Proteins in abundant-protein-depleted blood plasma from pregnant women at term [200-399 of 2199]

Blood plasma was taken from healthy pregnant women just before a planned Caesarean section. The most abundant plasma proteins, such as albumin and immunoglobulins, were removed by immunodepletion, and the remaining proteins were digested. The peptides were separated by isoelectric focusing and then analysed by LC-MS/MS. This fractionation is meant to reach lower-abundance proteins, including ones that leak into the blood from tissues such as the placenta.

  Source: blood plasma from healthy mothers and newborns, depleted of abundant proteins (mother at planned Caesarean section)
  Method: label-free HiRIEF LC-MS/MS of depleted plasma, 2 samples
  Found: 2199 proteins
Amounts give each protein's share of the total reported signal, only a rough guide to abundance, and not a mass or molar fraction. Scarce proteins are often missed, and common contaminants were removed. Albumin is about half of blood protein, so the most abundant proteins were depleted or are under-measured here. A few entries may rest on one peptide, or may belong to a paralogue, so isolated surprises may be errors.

symbol	protein name	share (%)
PSG5	pregnancy specific beta-1-glycoprotein 5	0.13
RASGRP2	RAS guanyl-releasing protein 2	0.13
ANPEP	Aminopeptidase N	0.13
PRSS8	Prostasin	0.13
SDC1	Syndecan-1	0.13
ITGB1	Integrin beta-1	0.13
PRDX2	Peroxiredoxin-2	0.13
MMP2	72 kDa type IV collagenase	0.13
IGLL1	Immunoglobulin lambda-like polypeptide 1	0.13
PSCA	Prostate stem cell antigen	0.13
FLNA	Filamin-A	0.13
CA2	Carbonic anhydrase 2	0.13
ADAM19	ADAM metallopeptidase domain 19	0.13
UMOD	uromodulin	0.13
ADAMTS13	A disintegrin and metalloproteinase with thrombospondin motifs 13	0.12
ALCAM	CD166 antigen	0.12
GAPDH	Glyceraldehyde-3-phosphate dehydrogenase	0.12
CNTN1	Contactin-1	0.12
QSOX1	Sulfhydryl oxidase 1	0.12
COL6A1	collagen, type VI, alpha 1	0.12
ITIH5	inter-alpha-trypsin inhibitor heavy chain family, member 5	0.12
B4GAT1	Beta-1,4-glucuronyltransferase 1	0.12
EGFR	Epidermal growth factor receptor	0.12
CNTFR	Ciliary neurotrophic factor receptor subunit alpha	0.12
ATRN	Attractin	0.12
C3	complement component 3	0.12
ARHGDIB	Rho GDP-dissociation inhibitor 2	0.12
IGKV1-27	Immunoglobulin kappa variable 1-27	0.12
DPP4	Dipeptidyl peptidase 4	0.12
VASN	Vasorin	0.12
PSAP	Prosaposin	0.11
IGHG4	Immunoglobulin heavy constant gamma 4	0.11
MAN1A2	Mannosyl-oligosaccharide 1,2-alpha-mannosidase IB	0.11
BTD	biotinidase	0.11
OLFM1	Noelin	0.11
PRDX6	Peroxiredoxin-6	0.11
CRTAC1	cartilage acidic protein 1	0.11
HYOU1	hypoxia up-regulated 1	0.11
APOD	Apolipoprotein D	0.11
SERPINA1	serpin peptidase inhibitor, clade A (alpha-1 antiproteinase, antitrypsin), member 1	0.11
PLEK	Pleckstrin	0.11
MGAT1	Alpha-1,3-mannosyl-glycoprotein 2-beta-N-acetylglucosaminyltransferase	0.11
HBA1	Hemoglobin subunit alpha	0.11
MRC1	Macrophage mannose receptor 1	0.11
SPP1	Osteopontin	0.1
CLTC	Clathrin heavy chain 1	0.1
TFRC	Transferrin receptor protein 1	0.1
SPARCL1	SPARC-like protein 1	0.1
MCAM	Cell surface glycoprotein MUC18	0.1
LYPD3	Ly6/PLAUR domain-containing protein 3	0.1
CP	ceruloplasmin (ferroxidase)	0.1
NCAM2	neural cell adhesion molecule 2	0.1
PSG2	Pregnancy-specific beta-1-glycoprotein 2	0.098
RNASE1	Ribonuclease pancreatic	0.098
HP	Haptoglobin	0.097
CSF1R	colony stimulating factor 1 receptor	0.095
HSPA5	Endoplasmic reticulum chaperone BiP	0.095
FAP	fibroblast activation protein, alpha	0.094
SECTM1	secreted and transmembrane 1	0.094
IGFBP1	insulin-like growth factor binding protein 1	0.093
HPR	Haptoglobin-related protein	0.093
PTK7	Inactive tyrosine-protein kinase 7	0.093
CALR	Calreticulin	0.091
PCYOX1	prenylcysteine oxidase 1	0.09
NOTCH2	Neurogenic locus notch homolog protein 2	0.089
NOTCH3	Neurogenic locus notch homolog protein 3	0.088
PROC	Vitamin K-dependent protein C	0.087
PLXND1	Plexin-D1	0.087
B3GNT5	Lactosylceramide 1,3-N-acetyl-beta-D-glucosaminyltransferase	0.086
PLA2G15	Lysosomal phospholipase A and acyltransferase	0.084
DSG2	Desmoglein-2	0.084
SEMA4B	Semaphorin-4B	0.084
CA1	Carbonic anhydrase 1	0.083
LYVE1	Lymphatic vessel endothelial hyaluronic acid receptor 1	0.082
MMRN2	Multimerin-2	0.082
PPP2R1A	Serine/threonine-protein phosphatase 2A 65 kDa regulatory subunit A alpha isoform	0.081
IGHV1-18	Immunoglobulin heavy variable 1-18	0.081
PKHD1L1	Fibrocystin-L	0.08
CFHR5	Complement factor H-related protein 5	0.08
APOA2	Apolipoprotein A-II	0.08
PEPD	Xaa-Pro dipeptidase	0.08
ITIH4	inter-alpha-trypsin inhibitor heavy chain family, member 4	0.079
GBA1	Lysosomal acid glucosylceramidase	0.078
BASP1	Brain acid soluble protein 1	0.078
CD84	SLAM family member 5	0.078
PPIB	Peptidyl-prolyl cis-trans isomerase B	0.078
PRKCSH	Glucosidase 2 subunit beta	0.077
H6PD	GDH/6PGL endoplasmic bifunctional protein	0.077
MAP2K1	Dual specificity mitogen-activated protein kinase kinase 1	0.077
APOF	Apolipoprotein F	0.076
ZG16B	Pancreatic adenocarcinoma up-regulated factor	0.076
F11	Coagulation factor XI	0.075
PXDN	Peroxidasin homolog	0.075
ACTG1	actin gamma 1	0.075
DSC2	Desmocollin-2	0.073
PCOLCE	Procollagen C-endopeptidase enhancer 1	0.073
FERMT3	Fermitin family homolog 3	0.073
MERTK	Tyrosine-protein kinase Mer	0.071
NECTIN1	Nectin-1	0.071
ZC3H14	zinc finger CCCH-type containing 14	0.07
EPHA7	Ephrin type-A receptor 7	0.07
CFHR3	Complement factor H-related protein 3	0.069
COL6A3	Collagen alpha-3(VI) chain	0.069
MEGF8	Multiple epidermal growth factor-like domains protein 8	0.069
CFP	Properdin	0.068
IGHV3-13	Immunoglobulin heavy variable 3-13	0.068
LCN2	Neutrophil gelatinase-associated lipocalin	0.067
LCP1	Plastin-2	0.067
ADGRE5	Adhesion G protein-coupled receptor E5	0.067
KNG1	kininogen 1	0.066
S100A11	Protein S100-A11	0.066
TNN	Tenascin-N	0.066
MMRN1	Multimerin-1	0.066
LDHA	L-lactate dehydrogenase A chain	0.064
FGG	fibrinogen gamma chain	0.064
PDLIM5	PDZ and LIM domain protein 5	0.064
PAPPA2	Pappalysin-2	0.064
NSFL1C	NSFL1 cofactor p47	0.063
IGHV2-26	Immunoglobulin heavy variable 2-26	0.063
STAB1	Stabilin-1	0.063
IGFBP3	Insulin-like growth factor-binding protein 3	0.062
GPT	Alanine aminotransferase 1	0.062
FLT4	Vascular endothelial growth factor receptor 3	0.062
ITIH2	Inter-alpha-trypsin inhibitor heavy chain H2	0.06
SEMA3B	Semaphorin-3B	0.06
IL1RAP	Interleukin-1 receptor accessory protein	0.06
HBB	Hemoglobin subunit beta	0.06
MBL2	Mannose-binding protein C	0.06
GSN	Gelsolin	0.06
ABI3BP	Target of Nesh-SH3	0.059
CRP	C-reactive protein	0.059
GOLM1	Golgi membrane protein 1	0.059
AXL	Tyrosine-protein kinase receptor UFO	0.058
OIT3	Oncoprotein-induced transcript 3 protein	0.058
PAPLN	Papilin	0.057
SHH	Sonic hedgehog protein	0.057
PTPRF	Receptor-type tyrosine-protein phosphatase F	0.057
ENPEP	Glutamyl aminopeptidase	0.056
FCGR3B	Fc fragment of IgG, low affinity IIIb, receptor (CD16b)	0.056
TXNDC17	Thioredoxin domain-containing protein 17	0.056
LIMS1	LIM and senescent cell antigen-like-containing domain protein 1	0.056
MINPP1	Multiple inositol polyphosphate phosphatase 1	0.056
IGFBP7	Insulin-like growth factor-binding protein 7	0.056
PGK1	Phosphoglycerate kinase 1	0.056
LSR	Lipolysis-stimulated lipoprotein receptor	0.056
CLEC3B	C-type lectin domain family 3, member B	0.056
PCDH12	Protocadherin-12	0.055
MB	myoglobin	0.054
CNTN3	Contactin-3	0.054
ANGPTL3	Angiopoietin-related protein 3	0.054
CFD	Complement factor D	0.054
SOD3	Extracellular superoxide dismutase [Cu-Zn]	0.054
MXRA8	Matrix remodeling-associated protein 8	0.053
HSPA13	Heat shock 70 kDa protein 13	0.053
IFNAR2	interferon (alpha, beta and omega) receptor 2	0.053
AGRN	Agrin	0.053
PCDH11X	protocadherin 11 X-linked	0.053
NUTF2	Nuclear transport factor 2	0.052
ANTXR1	Anthrax toxin receptor 1	0.052
C4BPB	C4b-binding protein beta chain	0.051
PDLIM1	PDZ and LIM domain protein 1	0.051
NOTUM	Palmitoleoyl-protein carboxylesterase NOTUM	0.051
CTSC	Dipeptidyl peptidase 1	0.051
GPI	Glucose-6-phosphate isomerase	0.05
XPNPEP2	Xaa-Pro aminopeptidase 2	0.05
MAN2B2	mannosidase, alpha, class 2B, member 2	0.05
ALDOB	aldolase B, fructose-bisphosphate	0.05
FSTL1	Follistatin-related protein 1	0.049
ACTR3	Actin-related protein 3	0.049
APOC1	Apolipoprotein C-I	0.049
PCSK9	Proprotein convertase subtilisin/kexin type 9	0.049
PSG6	Pregnancy-specific beta-1-glycoprotein 6	0.049
CFHR2	Complement factor H-related protein 2	0.048
HLA-DPA1	HLA class II histocompatibility antigen, DP alpha 1 chain	0.048
CFHR4	Complement factor H-related protein 4	0.047
F7	coagulation factor VII (serum prothrombin conversion accelerator)	0.047
HTRA1	Serine protease HTRA1	0.047
GP1BA	glycoprotein Ib (platelet), alpha polypeptide	0.047
CCN2	CCN family member 2	0.047
PPIA	Peptidyl-prolyl cis-trans isomerase A	0.047
SEPTIN6	Septin-6	0.046
FAM20C	Extracellular serine/threonine protein kinase FAM20C	0.046
APOM	Apolipoprotein M	0.046
ISM2	Isthmin-2	0.046
ACAA1	acetyl-CoA acyltransferase 1	0.046
IGHV3-16	Probable non-functional immunoglobulin heavy variable 3-16	0.045
CHIT1	Chitotriosidase-1	0.045
EMILIN3	EMILIN-3	0.045
FCN2	Ficolin-2	0.045
SERPINA3	serpin peptidase inhibitor, clade A (alpha-1 antiproteinase, antitrypsin), member 3	0.045
NIF3L1	NIF3-like protein 1	0.045
LYZ	Lysozyme C	0.045
PSG11	Pregnancy-specific beta-1-glycoprotein 11	0.044
RARRES2	Retinoic acid receptor responder protein 2	0.044
CPA1	Carboxypeptidase A1	0.044
SFTPB	surfactant protein B	0.044
CPB1	Carboxypeptidase B	0.044
RNPEP	arginyl aminopeptidase (aminopeptidase B)	0.043
CD14	Monocyte differentiation antigen CD14	0.043
TGM2	Protein-glutamine gamma-glutamyltransferase 2	0.042